Saccharomyces cerevisiae PPT1 (Serine/threonine-protein phosphatase T) [P53043]

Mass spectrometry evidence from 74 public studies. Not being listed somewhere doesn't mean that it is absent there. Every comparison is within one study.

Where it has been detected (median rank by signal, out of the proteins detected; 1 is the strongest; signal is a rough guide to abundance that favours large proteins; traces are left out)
- cultured cells; rank 1100 of 3300 (67 studies, middle half 750 to 1400)
- meiotic cells; rank 1100 of 2600 (1 study)

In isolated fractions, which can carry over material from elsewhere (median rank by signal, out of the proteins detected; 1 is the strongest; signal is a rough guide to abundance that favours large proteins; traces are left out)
- cultured cells, insoluble fraction; rank 420 of 1900 (2 studies, 110 to 740)
- cultured cells, chromatin; rank 770 of 4000 (1 study)
- cultured cells, soluble fraction; rank 660 of 2700 (1 study)
- cultured cells, cytosol; rank 700 of 2600 (1 study)

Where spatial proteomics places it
- cytosol (UniProt gives nucleus); yeast cells

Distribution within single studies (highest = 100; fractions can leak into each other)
- fractions of cultured cells: whole 100, crude membranes 33, carbonate-washed membranes 20, ER membranes, Rtn1 immunoisolation 10
- fractions of cultured cells: cytosol 100, 3,000 g pellet 26, 1,000 g pellet 25, 12,000 g pellet 16, down to 78,000 g pellet 4

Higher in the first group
- 42 °C for 30 min vs 25 °C, Hsf1-depleted Msn2/4-deleted cells [Saccharomyces cerevisiae anchor-away strain cells]: 2.8x (n=3)
- 2 h recovery vs YPE growth, wild type [Saccharomyces cerevisiae cells]: 1.5x (n=3)
- desiccated and rehydrated soluble fraction vs total lysate [clarified lysate of Saccharomyces cerevisiae BY4742 cells from log-phase culture]: 1.5x (n=3)

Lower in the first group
- tunicamycin (4 h) vs untreated [wild-type Saccharomyces cerevisiae cells grown in SCD medium]: 2x (n=4)
- tunicamycin (4 h) vs untreated, in rpn4 deletion cells [wild-type Saccharomyces cerevisiae cells grown in SCD medium]: 1.6x (n=4)
- nitrogen limitation (C/N 30) vs carbon limitation [Saccharomyces cerevisiae chemostat cultures at dilution rate 0.2 per hour]: 1.5x (n=2)
- nitrogen limitation (C/N 50) vs carbon limitation [Saccharomyces cerevisiae chemostat cultures at dilution rate 0.2 per hour]: 1.6x (n=2)
- 42 °C for 60 min vs 25 °C, wild type [Saccharomyces cerevisiae cells]: 2.1x (n=3)
- 42 °C for 60 min vs 25 °C, Hsf1-depleted Msn2/4-deleted cells [Saccharomyces cerevisiae cells]: 3.1x (n=3)
- Hsf1 depletion with Msn2/Msn4 deletion vs wild type, at 42 °C for 60 min [Saccharomyces cerevisiae cells]: 1.8x (n=3)
- ethanol vs glucose as carbon source, wild type [Saccharomyces cerevisiae cells]: 1.8x (n=4)

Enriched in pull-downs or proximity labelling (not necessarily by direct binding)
- GFP-Sgt1 pull-down vs GFP alone, at 30 °C [anti-GFP pull-downs from Saccharomyces cerevisiae cells expressing GFP or GFP-Sgt1]: 8.5x (n=4)
- GFP-Sgt1 pull-down vs GFP alone, after heat shock at 42 °C for 30 min [anti-GFP pull-downs from Saccharomyces cerevisiae cells expressing GFP or GFP-Sgt1]: 7.7x (n=4)
- His-Hsc82 pull-down vs untagged strain pull-down [cobalt-affinity pull-downs from UV-irradiated Saccharomyces cerevisiae W303 cells]: quantified only in His-Hsc82 WT (n=3)
- His-Hsp90-Bpa pull-down vs untagged strain pull-down [cobalt-affinity pull-downs from UV-irradiated Saccharomyces cerevisiae W303 cells]: quantified only in Hsp90-Bpa (n=3)
- microcystin-LR beads (rapamycin-treated cells) vs empty beads [pull-downs from Saccharomyces cerevisiae cell lysates]: 5400x (n=3)
- microcystin-LR beads (exponentially growing cells) vs empty beads [pull-downs from Saccharomyces cerevisiae cell lysates]: 5400x (n=3)

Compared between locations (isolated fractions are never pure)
- Elo3-isolated ER membranes vs whole cell lysate [Saccharomyces cerevisiae cells expressing Elo3 bait grown in SCD complete medium]: 6.4x lower (n=3)
- Rtn1-isolated ER membranes vs whole cell lysate [Saccharomyces cerevisiae cells expressing Rtn1 bait grown in SCD complete medium]: 5.9x lower (n=3)